## MRPS22 (Small ribosomal subunit protein mS22), Homo sapiens (entries 1 to 275 of 826)

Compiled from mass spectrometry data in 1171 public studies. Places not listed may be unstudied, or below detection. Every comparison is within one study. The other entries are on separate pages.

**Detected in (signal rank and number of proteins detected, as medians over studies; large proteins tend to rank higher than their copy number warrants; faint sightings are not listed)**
- proximal tubular epithelial cells [rank 430 of 6400 (1 study)]
- 1321N1 cells [rank 780 of 11000 (1 study)]
- N/TERT-1 keratinocytes [rank 640 of 6900 (1 study)]
- OV231 cells [rank 660 of 7200 (1 study)]
- KYSE-270 cells [rank 710 of 8300 (1 study)]
- PEO1 cells [rank 670 of 6300 (1 study)]
- bladder cancer cell lines [rank 600 of 4900 (1 study)]
- nasal mucosa [rank 560 of 4000 (1 study)]
- OECM-1 cells [rank 730 of 6700 (1 study)]
- MCF7 and T47D cells [rank 780 of 7400 (1 study)]
- GSC456 glioblastoma stem cells [rank 780 of 7000 (1 study)]
- Flp-In T-REx 293 cells [rank 870 of 8300 (1 study)]
- Huh7 cells (Homo sapiens with MERS coronavirus) [rank 810 of 6900 (1 study)]
- induced hepatocytes [rank 760 of 5900 (1 study)]
- T-ALL cells [rank 910 of 7500 (1 study)]
- MFM223 and MDA-MB-231 cells [rank 900 of 6900 (1 study)]
- prostate tumor orthograft (Homo sapiens with Mus musculus) [rank 600 of 3000 (1 study)]
- gingival epithelial cells [rank 380 of 1100 (1 study)]
- VM-Cub-1 cells [rank 560 of 2400 (1 study)]
- VL-17A cells [rank 910 of 6100 (1 study)]
- LS180 cells [rank 1200 of 11000 (1 study)]
- RH36 cells [rank 770 of 4300 (1 study)]
- BLM cells [rank 1000 of 7700 (1 study)]
- KM12C cells [rank 980 of 6800 (1 study)]
- NB1 cells [rank 1100 of 8300 (2 studies, 580 to 1600)]
- right atrium [rank 880 of 5200 (2 studies, 770 to 990)]
- HBLAK cells [rank 600 of 2400 (1 study)]
- MDA-MB-435 cells [rank 550 of 2000 (1 study)]
- 1411H cells [rank 570 of 2100 (1 study)]
- limbal epithelial stem cells [rank 810 of 4100 (1 study)]
- SK-MEL-147 cells [rank 1100 of 8000 (1 study)]
- urothelial tumoroids [rank 790 of 3800 (1 study)]
- epithelial cells [rank 680 of 2900 (1 study)]
- hematopoietic stem cells [rank 750 of 3500 (1 study)]
- KM12SM cells [rank 1000 of 6700 (1 study)]
- SK-BR-3 cells [rank 970 of 5600 (3 studies, 950 to 2100)]
- OCI-Ly1 cells [rank 1200 of 7900 (1 study)]
- QBI-293 cells [rank 1100 of 7000 (1 study)]
- HEK293 Flp-In cells [rank 1200 of 8400 (1 study)]
- skin tumor [rank 1100 of 6500 (1 study)]
- OV81.2 cells [rank 1100 of 7200 (1 study)]
- BT12 cells [rank 640 of 2400 (1 study)]
- KM12L4a cells [rank 990 of 5600 (1 study)]
- tumor pericytes [rank 1000 of 5600 (1 study)]
- Huh7 cells (Homo sapiens with SARS coronavirus) [rank 1100 of 6500 (1 study)]
- SU.86.86 cells [rank 1200 of 7900 (1 study)]
- CD4+ T cells [rank 1200 of 7700 (2 studies, 930 to 1400)]
- aortic smooth muscle cells [rank 970 of 5300 (1 study)]
- SW480 cells [rank 1100 of 6500 (9 studies, middle half 1000 to 1200)]
- neural stem cells [rank 1200 of 8400 (2 studies, 1100 to 1400)]
- RD cells (Homo sapiens with Enterovirus A71) [rank 700 of 2600 (1 study)]
- fibroblasts (Homo sapiens with Human betaherpesvirus 5) [rank 1100 of 6900 (1 study)]
- OVCAR-3 cells [rank 1300 of 8700 (2 studies, 860 to 1700)]
- glioblastoma cells [rank 1100 of 6400 (5 studies, 1000 to 3400)]
- 1BR3-hTERT cells [rank 1200 of 7400 (1 study)]
- A549 cells (Homo sapiens with Influenza A virus) [rank 1200 of 7100 (4 studies, 1100 to 1500)]
- MKN45 cells [rank 690 of 2400 (1 study)]
- colon cancer cells [rank 1100 of 6100 (1 study)]
- occipital artery [rank 910 of 4200 (1 study)]
- OMM2.3 cells [rank 810 of 3300 (1 study)]
- lymphoma cell lines [rank 1300 of 9100 (1 study)]
- iPSC-derived cardiac cells [rank 1200 of 6800 (1 study)]
- HFFF-TERT fibroblasts (Homo sapiens with human cytomegalovirus) [rank 1100 of 5800 (1 study)]
- HSC-6 cells [rank 810 of 3200 (1 study)]
- pancreatic cancer cells [rank 1100 of 6300 (3 studies, 560 to 1600)]
- EA.hy926 cells [rank 1300 of 7900 (2 studies, 1200 to 1300)]
- Huh7 cells [rank 1200 of 7200 (11 studies, middle half 1100 to 1600)]
- Hs 578T cells [rank 1100 of 5600 (2 studies, 890 to 1300)]
- embryonic stem cells [rank 1200 of 7100 (6 studies, 920 to 1400)]
- SNU-C5 cells (Homo sapiens with Escherichia coli) [rank 1400 of 9100 (1 study)]
- T-REx-293 cells [rank 1200 of 7100 (2 studies, 1100 to 1300)]
- NUGC-4 cells [rank 710 of 2300 (1 study)]
- KCNR cells [rank 1400 of 8700 (1 study)]
- HEK293T cells [rank 1100 of 5400 (44 studies, middle half 830 to 1600)]
- KM12 cells [rank 1100 of 5500 (2 studies, 910 to 1300)]
- Mast97 cells [rank 1400 of 8700 (1 study)]
- TEX cells [rank 1200 of 6800 (1 study)]
- SNU-C5 cells [rank 1300 of 8000 (1 study)]
- UM-UC-3 cells [rank 980 of 4100 (2 studies, 830 to 1100)]
- left atrium [rank 1100 of 5300 (1 study)]
- differentiated neural progenitor cells [rank 1200 of 5900 (1 study)]
- mammary xenograft tumor (Homo sapiens with Mus musculus) [rank 1400 of 8100 (1 study)]
- LNCaP AI cells [rank 1300 of 6700 (1 study)]
- MEG-01 cells [rank 1300 of 7300 (2 studies, 1100 to 1600)]
- MD55A3 cells [rank 1400 of 7700 (1 study)]
- 293T cells (Homo sapiens with Severe acute respiratory syndrome coronavirus 2) [rank 1400 of 7600 (1 study)]
- HMC3 cells [rank 1400 of 8100 (2 studies, 1200 to 1600)]
- prostate cancer cells [rank 1100 of 4500 (4 studies, 370 to 1800)]
- GP2d cells [rank 1200 of 6200 (1 study)]
- K562 cells [rank 1200 of 6000 (22 studies, middle half 1000 to 1600)]
- glioblastoma primary cells [rank 890 of 3200 (1 study)]
- A549-ACE2 cells [rank 1200 of 5700 (3 studies, 770 to 2100)]
- Ramos cells [rank 1100 of 4500 (5 studies, 940 to 1700)]
- HCT-15 cells [rank 1200 of 5900 (2 studies, 710 to 1700)]
- H1299 cells [rank 1400 of 7300 (3 studies, 780 to 1700)]
- MAST109 cells [rank 1500 of 8700 (1 study)]
- LS1034 cells [rank 1400 of 7900 (1 study)]
- SH-SY5Y cells [rank 1400 of 7500 (12 studies, middle half 1200 to 1800)]
- HD-MB03 cells [rank 1100 of 4300 (2 studies, 860 to 1200)]
- SW620 cells [rank 1100 of 5000 (6 studies, 990 to 1200)]
- A549-hACE2 cells [rank 1300 of 6700 (1 study)]
- Kasumi-1 cells [rank 1100 of 4500 (3 studies, 840 to 1800)]
- SW1463 cells [rank 1500 of 8600 (1 study)]
- HepAD38 cells [rank 1100 of 4400 (1 study)]
- pericytes (Homo sapiens with Severe acute respiratory syndrome coronavirus 2) [rank 1300 of 6500 (1 study)]
- pericytes [rank 1300 of 6500 (1 study)]
- right ventricle myocardium [rank 830 of 2600 (1 study)]
- A549-ACE2 cells (Homo sapiens with Severe acute respiratory syndrome coronavirus 2) [rank 1200 of 5700 (3 studies, 860 to 2100)]
- Flp-In 293 cells [rank 1400 of 7700 (1 study)]
- A549-hACE2 cells (Homo sapiens with Severe acute respiratory syndrome coronavirus 2) [rank 1300 of 6700 (1 study)]
- iPSC-derived cardiomyocytes [rank 1100 of 4600 (8 studies, middle half 870 to 1400)]
- HLE-B3 cells [rank 1100 of 4600 (1 study)]
- temporal artery [rank 1100 of 4200 (1 study)]
- Expi293F cells [rank 960 of 3400 (1 study)]
- valve interstitial cells [rank 1400 of 7600 (1 study)]
- HepG2 cells [rank 1300 of 5800 (21 studies, middle half 1000 to 1500)]
- T24 cells [rank 1300 of 5700 (3 studies, 790 to 2200)]
- MCF10A cells [rank 1200 of 5600 (9 studies, middle half 1100 to 1400)]
- H4 cells [rank 1200 of 5100 (1 study)]
- induced pluripotent stem cells [rank 1400 of 7300 (17 studies, middle half 1300 to 2000)]
- BT-20 cells [rank 1300 of 6000 (2 studies, 1100 to 1500)]
- HCC1937 cells [rank 1100 of 4100 (1 study)]
- gastric cancer cell lines [rank 1400 of 7500 (1 study)]
- A431 cells [rank 1300 of 6200 (4 studies, 1100 to 1800)]
- HUVEC [rank 1300 of 6500 (5 studies, 1300 to 2400)]
- stem cell-derived cerebral organoids [rank 1200 of 5600 (1 study)]
- RC-K8 cells [rank 1500 of 7800 (1 study)]
- pericytes (Homo sapiens with Human immunodeficiency virus 1 with Severe acute respiratory syndrome coronavirus 2) [rank 1300 of 6500 (1 study)]
- HaCaT cells (Homo sapiens with Human alphaherpesvirus 1) [rank 1300 of 5800 (1 study)]
- PSN1 cells [rank 1600 of 8900 (1 study)]
- bone marrow plasma cells [rank 1200 of 4900 (2 studies, 1100 to 1300)]
- Huh7 cells (Homo sapiens with Severe acute respiratory syndrome coronavirus 2) [rank 1300 of 5900 (2 studies)]
- A549 cells [rank 1300 of 6300 (26 studies, middle half 1200 to 1600)]
- T47D cells [rank 1100 of 4300 (8 studies, middle half 960 to 1400)]
- NCI-H1975 cells [rank 1300 of 5500 (2 studies, 1100 to 1400)]
- NALM-6 cells [rank 1500 of 8100 (1 study)]
- patient-derived tumoroids [rank 1400 of 6600 (1 study)]
- B-ALL cells [rank 730 of 1800 (1 study)]
- BT-474 cells [rank 1300 of 5800 (4 studies, 820 to 1400)]
- OVCAR-8 cells [rank 1300 of 6000 (3 studies, 1100 to 1600)]
- SK-MEL-2 cells [rank 1400 of 6600 (1 study)]
- HL-60 cells [rank 1300 of 5400 (5 studies, 860 to 2200)]
- 293T cells [rank 1300 of 5400 (2 studies, 1200 to 1300)]
- SCC-25 cells [rank 990 of 3300 (1 study)]
- RKO cells [rank 1300 of 5600 (8 studies, middle half 1300 to 1600)]
- SK-N-SH cells (Homo sapiens with Severe acute respiratory syndrome coronavirus 2) [rank 1200 of 4600 (1 study)]
- urothelial cells (Homo sapiens with BK polyomavirus) [rank 1500 of 7500 (1 study)]
- HCT116 cells [rank 1300 of 5100 (34 studies, middle half 1000 to 1400)]
- iPSC-derived microglia [rank 1400 of 6700 (2 studies, 1100 to 1800)]
- JHOC-5 cells [rank 1500 of 6900 (2 studies, 1300 to 1700)]
- HT-1080 cells [rank 1300 of 5000 (5 studies, 920 to 1500)]
- LUHMES cells [rank 1200 of 4700 (2 studies, 880 to 1600)]
- acute myeloid leukemia cells [rank 1200 of 4300 (1 study)]
- LNCaP cells [rank 1300 of 5000 (8 studies, middle half 1100 to 1500)]
- cultured cancer cells [rank 1600 of 8300 (1 study)]
- SNU-423 cells [rank 1500 of 6600 (1 study)]
- N/TERT keratinocytes [rank 1200 of 4700 (1 study)]
- A375R cells [rank 1300 of 5600 (1 study)]
- LS174T cells [rank 1200 of 4700 (2 studies, 1200 to 1300)]
- pluripotent stem cells [rank 1400 of 5600 (1 study)]
- mobilized peripheral blood CD34+ cells [rank 1600 of 8300 (1 study)]
- heart left ventricle [rank 1000 of 3100 (5 studies, 640 to 1700)]
- SK-MEL-28 cells [rank 1500 of 7000 (2 studies, 1200 to 1800)]
- AC16 cells [rank 1500 of 6500 (2 studies, 1100 to 1800)]
- NCI-H23 cells [rank 1400 of 6100 (2 studies, 840 to 2000)]
- imBMEP-A cells [rank 1100 of 3500 (1 study)]
- prefrontal cortex [rank 1700 of 8500 (1 study)]
- PLB-985 cells [rank 1400 of 5900 (1 study)]
- 143B cells [rank 1200 of 4500 (1 study)]
- naive pluripotent stem cells [rank 1200 of 4300 (1 study)]
- HSMM-C3 cells [rank 1200 of 4100 (1 study)]
- intestinal epithelial cell monolayers [rank 1400 of 5500 (1 study)]
- DKFZ-BT40 cells [rank 1400 of 5600 (1 study)]
- DKFZ-BT66 cells [rank 1400 of 5700 (1 study)]
- HPNE cells [rank 1300 of 4900 (1 study)]
- trophoblast stem cells [rank 1300 of 5200 (2 studies, 1300 to 1400)]
- HEK293A cells [rank 1200 of 4400 (1 study)]
- ME-1 cells [rank 1400 of 5800 (1 study)]
- urothelial tumor cells [rank 1100 of 3700 (1 study)]
- Panc-1 cells [rank 1500 of 6200 (6 studies, 1200 to 2400)]
- WM239A cells [rank 1600 of 7200 (1 study)]
- H441 cells [rank 1600 of 7600 (3 studies, 1100 to 3200)]
- OE19 cells [rank 1100 of 3200 (1 study)]
- SIG-M5 cells [rank 1400 of 5800 (1 study)]
- SUM159PT cells [rank 1400 of 5600 (5 studies, 1100 to 1900)]
- stem cell-derived islets [rank 1300 of 4700 (1 study)]
- HAP1 cells [rank 1600 of 7100 (11 studies, middle half 1300 to 1700)]
- Jurkat cells [rank 1400 of 5900 (18 studies, middle half 1300 to 1900)]
- CuFi-5 cells [rank 1100 of 3700 (1 study)]
- cancer cell lines [rank 1600 of 6900 (2 studies, 1100 to 2100)]
- hTERT RPE-1 cells [rank 1600 of 7100 (3 studies, 1400 to 1700)]
- colon goblet cells [rank 1600 of 6800 (1 study)]
- HEK293 cells [rank 1400 of 5700 (50 studies, middle half 1200 to 1700)]
- heart [rank 1200 of 4200 (3 studies, 900 to 1800)]
- HK-2 cells [rank 1300 of 4600 (2 studies, 1100 to 1500)]
- SD-1 cells [rank 1400 of 5700 (1 study)]
- interventricular septum [rank 1400 of 5400 (1 study)]
- MOLM-13 cells [rank 1300 of 4800 (4 studies, 930 to 1800)]
- A549 cells (Homo sapiens with Human adenovirus C serotype 5) [rank 1400 of 5600 (1 study)]
- SeAx cells [rank 1100 of 3500 (1 study)]
- A549 cells (Homo sapiens with Severe acute respiratory syndrome coronavirus 2) [rank 1200 of 4100 (4 studies, 940 to 1700)]
- Caco-2 cells (Homo sapiens with Severe acute respiratory syndrome coronavirus 2) [rank 1400 of 5100 (4 studies, 1100 to 2100)]
- urothelial cells [rank 1700 of 7500 (1 study)]
- kidney tubulointerstitium [rank 1600 of 6800 (1 study)]
- kidney tubular epithelial cells [rank 1800 of 9200 (1 study)]
- enteroids [rank 1500 of 6300 (1 study)]
- luminal progenitor cells [rank 1500 of 5800 (1 study)]
- BeWo b30 cells [rank 1200 of 4000 (1 study)]
- NCH82 cells [rank 980 of 2600 (1 study)]
- foreskin fibroblasts [rank 1600 of 7200 (1 study)]
- myocardium [rank 1000 of 2800 (1 study)]
- A375 cells [rank 1500 of 6000 (13 studies, middle half 1400 to 1600)]
- leukemic stem/progenitor cells [rank 1700 of 7800 (1 study)]
- iPSC-derived endothelial cells [rank 1600 of 6700 (1 study)]
- cardiac microtissue [rank 1100 of 3300 (1 study)]
- 22Rv1 cells [rank 1400 of 5100 (9 studies, middle half 1100 to 1600)]
- intestine [rank 1000 of 2600 (1 study)]
- colon organoids [rank 1400 of 5400 (2 studies, 1300 to 1500)]
- A2780 cells [rank 1500 of 6100 (4 studies, 1200 to 1900)]
- Huh7 xenograft tumor (Homo sapiens with Mus musculus) [rank 1300 of 4400 (1 study)]
- H460 cells [rank 1400 of 4800 (2 studies, 790 to 1900)]
- MCF-7 cells [rank 1400 of 4700 (29 studies, middle half 1200 to 1600)]
- Calu-3 cells [rank 1700 of 7400 (2 studies, 1600 to 1800)]
- SET-2 cells [rank 1500 of 5900 (1 study)]
- TT cells [rank 1800 of 8100 (1 study)]
- low-grade serous ovarian carcinoma cell lines [rank 1500 of 5500 (1 study)]
- SK-N-BE(2) cells [rank 1600 of 6600 (2 studies, 1500 to 1700)]
- Hep3B2.1-7 cells [rank 1600 of 6600 (1 study)]
- cardiac organoids [rank 1500 of 5200 (2 studies)]
- MDA-MB-468 cells [rank 1500 of 5600 (5 studies, 1200 to 2700)]
- glioma stem cells [rank 1700 of 7000 (3 studies, 1100 to 2000)]
- SW480 and SW620 cells [rank 1200 of 3700 (1 study)]
- RD cells [rank 1800 of 7700 (2 studies, 1200 to 2300)]
- amniotic fluid cells [rank 1100 of 2700 (1 study)]
- left ventricle [rank 1400 of 5000 (5 studies, 890 to 1900)]
- LX-2 cells [rank 1700 of 7300 (2 studies, 1600 to 1900)]
- MEL202 R625G-DEG cells [rank 1800 of 7900 (1 study)]
- JSQ-3 cells [rank 1200 of 3300 (1 study)]
- PL-21 cells [rank 1600 of 5700 (1 study)]
- diffuse intrinsic pontine glioma cells [rank 1200 of 3300 (1 study)]
- A1847 cells [rank 1400 of 4400 (1 study)]
- MM.1S cells [rank 1500 of 5600 (8 studies, middle half 1300 to 1800)]
- HPAC cells [rank 1600 of 6100 (1 study)]
- A673 cells [rank 1600 of 5900 (2 studies, 1300 to 1900)]
- iPSC-derived myoblasts [rank 1600 of 5700 (1 study)]
- renal proximal tubular epithelial cells [rank 1800 of 7500 (1 study)]
- T cells [rank 1400 of 4800 (4 studies, 1200 to 1700)]
- SCC13 cells [rank 1400 of 4400 (1 study)]
- HFFF2 cells (Homo sapiens with Human betaherpesvirus 5) [rank 1700 of 6800 (1 study)]
- MO3.13 cells [rank 1200 of 3200 (1 study)]
- renal proximal tubular epithelial cells (Homo sapiens with BK polyomavirus) [rank 1800 of 7500 (1 study)]
- BE(2)-C cells [rank 1500 of 5400 (2 studies, 1400 to 1600)]
- OKF6/TERT1 cells [rank 1300 of 4100 (1 study)]
- HFF-1 cells (Homo sapiens with Human betaherpesvirus 5) [rank 1500 of 5100 (1 study)]
- CHME3 cells [rank 1300 of 3800 (1 study)]
- iPSC-derived astrocytes [rank 1700 of 6800 (4 studies, 990 to 2800)]
- HaCaT cells [rank 1300 of 3900 (7 studies, 600 to 1700)]
- dermal microvascular endothelial cells [rank 1700 of 6700 (2 studies, 1100 to 2300)]
- neural progenitor cells [rank 1800 of 7300 (3 studies, 1400 to 1900)]
- colorectal cancer organoids [rank 1700 of 6200 (3 studies, 1600 to 2000)]
- KMS-34 cells [rank 1400 of 4700 (1 study)]
- C-28/I2 cells [rank 1300 of 3800 (1 study)]
- ovarian clear cell carcinoma cells [rank 1700 of 6100 (1 study)]
- SKM-1 cells [rank 1600 of 6000 (1 study)]
- EOL-1 cells [rank 1600 of 5900 (1 study)]
- colorectal adenoma [rank 1500 of 5200 (2 studies, 1300 to 1800)]
- Panc 10.05 cells [rank 1600 of 5500 (1 study)]
- SW1990 cells [rank 1800 of 7000 (1 study)]
- KG-1a cells [rank 1700 of 6000 (1 study)]
- SK-N-SH cells [rank 1200 of 3300 (1 study)]
- HT-29 cells [rank 1800 of 7100 (6 studies, 1400 to 2200)]
- myospheres [rank 1100 of 2500 (1 study)]
- LM3 cells [rank 1600 of 5300 (1 study)]
- T2 cells [rank 1500 of 4700 (1 study)]
- breast cell lines [rank 1000 of 2300 (1 study)]